Zinc finger CCCH domain-containing protein 7A (ZC3H7A), Homo sapiens (entries 1 to 216 of 433)

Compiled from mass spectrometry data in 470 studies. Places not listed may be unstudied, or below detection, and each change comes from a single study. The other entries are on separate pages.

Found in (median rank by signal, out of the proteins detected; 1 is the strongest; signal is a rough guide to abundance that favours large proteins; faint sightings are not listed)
- K029A cells  #1000 of 6600 (1 study)
- JJN-3 cells  #1200 of 8400 (1 study)
- foreskin fibroblasts  #1100 of 7200 (1 study)
- kidney tubular epithelial cells  #1500 of 9200 (1 study)
- MRC-5 cells (Homo sapiens with Simian adenovirus Y25 with Severe acute respiratory syndrome coronavirus 2)  #1200 of 5900 (1 study)
- hTERT RPE-1 cells  #1400 of 7100 (3 studies, 370 to 4000)
- embryoid bodies  #1400 of 7200 (1 study)
- A549 cells (Homo sapiens with Influenza B virus)  #1200 of 5300 (1 study)
- 1BR3-hTERT cells  #1500 of 7400 (1 study)
- RC-K8 cells  #1500 of 7800 (1 study)
- cultured breast cell line  #1500 of 6900 (1 study)
- HFFF2 cells  #1500 of 6700 (1 study)
- D283 Med cells  #1800 of 9600 (1 study)
- MCF7 and T47D cells  #1600 of 7400 (1 study)
- HFFF2 cells (Homo sapiens with Human betaherpesvirus 5)  #1500 of 6800 (1 study)
- fibroblasts (Homo sapiens with Human betaherpesvirus 5)  #1500 of 6900 (1 study)
- T2 cells  #1300 of 4700 (1 study)
- A-498 cells  #1600 of 7400 (1 study)
- OVCAR-8 cells  #1600 of 6600 (1 study)
- LM2 cells  #1700 of 7400 (1 study)
- MEL202 R625G-DEG cells  #1800 of 7900 (1 study)
- fibroblasts (Homo sapiens with Murine respirovirus)  #1700 of 7300 (1 study)
- bone marrow mesenchymal stem cells  #1700 of 7100 (1 study)
- mesangial cells  #1700 of 6800 (1 study)
- NCI-H929 cells  #2000 of 8500 (1 study)
- MD55A3 cells  #1900 of 7700 (1 study)
- KBM-7 cells  #1900 of 7500 (1 study)
- fibroblasts  #1900 of 7300 (3 studies, 1700 to 4300)
- mesenchymal stem cells  #1900 of 6900 (2 studies, 890 to 2800)
- WM239A cells  #1900 of 7200 (1 study)
- A549-hACE2 cells (Homo sapiens with Severe acute respiratory syndrome coronavirus 2)  #1900 of 6700 (1 study)
- KM12L4a cells  #1700 of 5600 (1 study)
- renal proximal tubular epithelial cells  #2000 of 7500 (1 study)
- A549-hACE2 cells  #1900 of 6700 (1 study)
- renal proximal tubular epithelial cells (Homo sapiens with BK polyomavirus)  #2100 of 7500 (1 study)
- osteoblasts  #2000 of 7100 (1 study)
- SD-1 cells  #1800 of 5700 (1 study)
- urothelial cells (Homo sapiens with BK polyomavirus)  #2100 of 7500 (1 study)
- AsPC-1 cells  #2000 of 6700 (1 study)
- urothelial cells  #2100 of 7500 (1 study)
- bone marrow plasma cells  #1900 of 5900 (1 study)
- ovarian clear cell carcinoma cells  #1900 of 6100 (1 study)
- SK-MEL-28 cells  #2600 of 11000 (1 study)
- giant cell tumor of bone cells  #2100 of 7000 (1 study)
- osteosarcoma cells  #2100 of 7100 (1 study)
- MRC-5 cells  #1700 of 4700 (2 studies, 1200 to 2200)
- MM6 cells  #2000 of 5900 (1 study)
- dental pulp stem cells  #1700 of 4400 (1 study)
- heart left ventricle  #1900 of 5300 (2 studies, 460 to 3300)
- OCI-Ly1 cells  #2300 of 7900 (1 study)
- SW1990 cells  #2200 of 7000 (1 study)
- PLB-985 cells  #2000 of 5900 (1 study)
- pleura  #1900 of 5500 (1 study)
- HFFF-TERT fibroblasts (Homo sapiens with Human betaherpesvirus 5)  #2200 of 7000 (2 studies, 1900 to 2400)
- PL-21 cells  #2000 of 5700 (1 study)
- lung microvascular endothelial cells  #1800 of 4600 (1 study)
- Panc-1 cells  #2200 of 6600 (5 studies, 580 to 4500)
- iPSC-derived neural cells  #2400 of 8300 (1 study)
- KG-1 cells  #2100 of 6000 (1 study)
- NALM-6 cells  #2400 of 8100 (1 study)
- HFFF-TERT fibroblasts (Homo sapiens with Vaccinia virus)  #2200 of 6900 (2 studies, 1800 to 2700)
- NCI-H2030 cells  #2400 of 7900 (1 study)
- BLM cells  #2400 of 7700 (1 study)
- iPSC-derived astrocytes (Homo sapiens with JC polyomavirus)  #2400 of 7600 (1 study)
- iPSC-derived neuronal cells  #2400 of 7600 (1 study)
- 1321N1 cells  #2900 of 11000 (1 study)
- cervical squamous cell carcinoma cells  #2200 of 6300 (1 study)
- THP-1 macrophages (Homo sapiens with Vaccinia virus)  #2400 of 7200 (1 study)
- HFFF-TERT fibroblasts  #2400 of 6900 (2 studies, 2000 to 2700)
- SKM-1 cells  #2200 of 6000 (1 study)
- RKO cells  #2400 of 7100 (4 studies, 1500 to 3400)
- Huh7 cells (Homo sapiens with SARS coronavirus)  #2300 of 6500 (1 study)
- TIG-3 cells  #2300 of 6700 (1 study)
- coronary artery smooth muscle cells  #1800 of 4000 (1 study)
- RS4;11 cells  #2200 of 5800 (1 study)
- HT-1080 cells  #2700 of 8500 (2 studies, 2200 to 3200)
- ML-2 cells  #2300 of 5800 (1 study)
- SCC13 cells  #2000 of 4400 (1 study)
- NB4 cells  #2300 of 6000 (1 study)
- Mono-Mac-6 cells  #2300 of 6000 (1 study)
- HFFF-TERT fibroblasts (Homo sapiens with human cytomegalovirus)  #2300 of 5800 (1 study)
- SK-MEL-147 cells  #2700 of 8000 (1 study)
- LS180 cells  #3200 of 11000 (1 study)
- OCI-AML5 cells  #2400 of 5900 (1 study)
- UT-7 cells  #2400 of 5900 (1 study)
- KG-1a cells  #2400 of 6000 (1 study)
- SNU-423 cells  #2500 of 6600 (1 study)
- Merkel cell carcinoma xenograft tumor (Homo sapiens with Mus musculus)  #3200 of 11000 (1 study)
- EOL-1 cells  #2400 of 5900 (1 study)
- HK-2 cells (Homo sapiens with Severe acute respiratory syndrome coronavirus 2)  #2100 of 4300 (1 study)
- ARPE-19 cells  #2600 of 6600 (2 studies, 1900 to 3200)
- Hep3B2.1-7 cells  #2600 of 6600 (1 study)
- SIG-M5 cells  #2400 of 5800 (1 study)
- MelJuSo cells  #2600 of 6700 (1 study)
- OPM-2 cells  #2900 of 8100 (1 study)
- AC16 cells (Homo sapiens with Severe acute respiratory syndrome coronavirus 2)  #2100 of 4400 (1 study)
- U1 cells (Homo sapiens with Human immunodeficiency virus 1)  #2600 of 6400 (1 study)
- U-937 cells  #2500 of 6100 (4 studies, 2500 to 2900)
- LS1034 cells  #2900 of 7900 (1 study)
- OCI-AML3 cells  #2400 of 5200 (2 studies, 2100 to 2600)
- OCI-AML2 cells  #2400 of 5200 (2 studies, 2300 to 2400)
- NCI-H1975 cells  #2900 of 7900 (1 study)
- lentoid bodies  #3100 of 8700 (1 study)
- cultured adipocytes  #2600 of 6000 (1 study)
- 22Rv1 cells  #2800 of 7000 (2 studies, 2600 to 2900)
- SNU-C5 cells (Homo sapiens with Escherichia coli)  #3200 of 9100 (1 study)
- meibomian gland carcinoma cells  #2100 of 3800 (1 study)
- glioblastoma cells  #3200 of 8700 (2 studies, 1800 to 4500)
- SCaBER cells  #2500 of 5400 (1 study)
- skeletal muscle fibers  #1700 of 2400 (1 study)
- glioma stem cells  #3100 of 8500 (2 studies, 2400 to 3900)
- luminal progenitor cells  #2600 of 5800 (1 study)
- Kasumi-1 cells  #2600 of 5900 (1 study)
- melanoma cells  #3000 of 7400 (1 study)
- HAP1 cells  #2900 of 7100 (8 studies, middle half 2600 to 4400)
- SET-2 cells  #2700 of 5900 (1 study)
- SH-SY5Y cells  #3200 of 8600 (8 studies, middle half 2400 to 3900)
- HL-60 cells  #2600 of 5700 (3 studies, 2500 to 2700)
- LP-1 cells  #3100 of 8100 (1 study)
- vertebra  #2600 of 5700 (1 study)
- Hs 578T cells  #2600 of 5600 (2 studies, 1700 to 3500)
- SK-N-SH cells (Homo sapiens with Severe acute respiratory syndrome coronavirus 2)  #2400 of 4600 (1 study)
- SKOV3-IP1 cells  #2800 of 6300 (1 study)
- BT-20 cells  #3200 of 8100 (1 study)
- BT-549 cells  #3000 of 7000 (3 studies, 2700 to 4100)
- hESC-derived organoids  #3000 of 7200 (1 study)
- Flp-In T-REx 293 cells  #3300 of 8300 (1 study)
- SNU-C5 cells  #3200 of 8000 (1 study)
- iPSC-derived myoblasts  #2700 of 5700 (1 study)
- Huh7 cells (Homo sapiens with MERS coronavirus)  #3000 of 6900 (1 study)
- RPE1 cells  #2600 of 5100 (2 studies, 2000 to 3200)
- HEL92.1.7 cells  #2800 of 5800 (1 study)
- pericytes  #2900 of 6500 (1 study)
- NCI-H1568 cells  #3100 of 7200 (1 study)
- SEM cells  #3300 of 8100 (1 study)
- GSC456 glioblastoma stem cells  #3000 of 7000 (1 study)
- GAMG cells  #3100 of 7000 (2 studies, 2400 to 3700)
- UPMM3 cells  #2100 of 3200 (1 study)
- Huh7 cells (Homo sapiens with Severe acute respiratory syndrome coronavirus 2)  #2800 of 5900 (2 studies, 2200 to 3400)
- UM-UC-3 cells  #2700 of 5200 (1 study)
- T-ALL cells  #3200 of 7500 (1 study)
- SUM159PT cells  #3000 of 6400 (3 studies, 2700 to 3800)
- CD34+ hematopoietic stem/progenitor cells  #3100 of 7000 (1 study)
- MDA-MB-231 cells  #3000 of 6400 (15 studies, middle half 2500 to 3900)
- ME-1 cells  #2900 of 5800 (1 study)
- 293T cells  #3300 of 7600 (1 study)
- 293T cells (Homo sapiens with Severe acute respiratory syndrome coronavirus 2)  #3300 of 7600 (1 study)
- MDA-MB-468 cells  #3100 of 6700 (3 studies, 2800 to 4500)
- T24 cells  #3400 of 7700 (2 studies, 2700 to 4000)
- HFF-1 cells  #3300 of 7200 (2 studies, 3000 to 3500)
- U2OS cells  #3300 of 7400 (9 studies, middle half 2600 to 4000)
- KM12 cells  #3200 of 6700 (1 study)
- fibroblasts (Homo sapiens with human cytomegalovirus)  #3200 of 6600 (1 study)
- QBI-293 cells  #3200 of 7000 (1 study)
- HEK293 cells  #3300 of 7200 (22 studies, middle half 2600 to 4400)
- A549-ACE2 cells  #3000 of 5700 (2 studies, 2700 to 3200)
- Jurkat cells  #3300 of 7100 (10 studies, middle half 2400 to 3800)
- A431 cells  #3500 of 8000 (2 studies, 2600 to 4300)
- JeKo-1 cells  #2900 of 5500 (1 study)
- pericytes (Homo sapiens with Human immunodeficiency virus 1 with Severe acute respiratory syndrome coronavirus 2)  #3200 of 6500 (1 study)
- HPAC cells  #3100 of 6100 (1 study)
- liver spheroids  #3000 of 5900 (1 study)
- embryonic stem cells  #3400 of 7200 (5 studies, 1600 to 3800)
- iPSC-derived retinal pigment epithelium  #3400 of 7600 (1 study)
- pericytes (Homo sapiens with Severe acute respiratory syndrome coronavirus 2)  #3200 of 6500 (1 study)
- induced neurons  #3500 of 7600 (3 studies, 1200 to 3600)
- aortic smooth muscle cells  #2900 of 5300 (1 study)
- OV81.2 cells  #3400 of 7200 (1 study)
- NCI-H292 cells  #3100 of 6000 (1 study)
- A673 cells  #3200 of 6300 (1 study)
- colorectal cancer organoids  #3200 of 6200 (1 study)
- A549-ACE2 cells (Homo sapiens with Severe acute respiratory syndrome coronavirus 2)  #3000 of 5700 (2 studies, 2800 to 3300)
- Panc 10.05 cells  #3000 of 5500 (1 study)
- TEX cells  #3300 of 6800 (1 study)
- dermal microvascular endothelial cells  #3300 of 6700 (2 studies, 2700 to 3900)
- ACHN cells  #2400 of 3400 (1 study)
- MOLM-13 cells  #3500 of 7600 (2 studies, 2500 to 4600)
- A549 cells (Homo sapiens with Influenza A virus)  #3800 of 8800 (2 studies, 2500 to 5100)
- K562 cells  #3400 of 6900 (16 studies, middle half 2700 to 4500)
- MIA PaCa-2 cells  #3400 of 6800 (5 studies, 2200 to 4400)
- U-87 MG cells  #3600 of 7900 (2 studies, 2800 to 4500)
- N/TERT-1 keratinocytes  #3400 of 6900 (1 study)
- HEK293T cells  #3500 of 7100 (21 studies, middle half 2700 to 4000)
- induced pluripotent stem cells  #3600 of 7800 (11 studies, middle half 2700 to 4100)
- iPSC-derived microglia  #3400 of 6700 (2 studies, 2200 to 4600)
- A1847 cells  #2700 of 4400 (1 study)
- SK-BR-3 cells  #3100 of 5700 (2 studies)
- cancer-associated fibroblasts  #3400 of 6700 (2 studies, 3300 to 3500)
- HaCaT cells  #3800 of 8400 (3 studies, 3100 to 4500)
- MDA-MB-231-LM2 cells  #3100 of 5600 (1 study)
- HaCaT cells (Homo sapiens with Human alphaherpesvirus 1)  #3200 of 5800 (1 study)
- BT-474 cells  #3200 of 5800 (4 studies, 1100 to 4900)
- HBEC3-KT cells  #2800 of 4600 (1 study)
- PC-3 cells  #3600 of 7500 (3 studies, 3400 to 4300)
- NB1 cells  #3900 of 8300 (2 studies, 2900 to 4800)
- MV4-11 cells  #3500 of 6700 (4 studies, 2100 to 5000)
- cancer cell lines  #3500 of 6900 (2 studies, 2900 to 4200)
- OVCAR-3 cells  #4000 of 8700 (2 studies, 3400 to 4500)
- breast tumor  #3500 of 6700 (1 study)
- skin-derived mast cells  #2700 of 4100 (1 study)
- lymphoma cell lines  #4100 of 9100 (1 study)
- A549 cells  #3600 of 7100 (16 studies, middle half 3000 to 4400)
- OECM-1 cells  #3500 of 6700 (1 study)
- MCF-7 cells  #3700 of 7200 (13 studies, middle half 3100 to 4100)
- THP-1 cells  #3300 of 6000 (7 studies, 2100 to 3800)
- HT-29 cells  #4100 of 9100 (3 studies, 2300 to 4600)
- MOLT-4 cells  #3200 of 5600 (2 studies, 2900 to 3600)
- cholangiocytes  #3800 of 7500 (1 study)
- HepG2 cells  #3800 of 7700 (13 studies, middle half 2600 to 4500)
- CD8+ CAR-T cells  #3500 of 6400 (1 study)
- THP-1 cells (Homo sapiens with Semliki Forest virus)  #3100 of 4900 (1 study)
- HCT116 cells  #3900 of 7800 (9 studies, middle half 3200 to 4400)
- SW620 cells  #3700 of 7300 (2 studies, 2800 to 4700)
- BJ-5ta cells  #3500 of 6400 (1 study)
- Calu-3 cells (Homo sapiens with Severe acute respiratory syndrome coronavirus 2)  #3800 of 7400 (3 studies, 2200 to 5100)
- astrocytes (Homo sapiens with Human immunodeficiency virus 1 with Severe acute respiratory syndrome coronavirus 2)  #3300 of 5600 (1 study)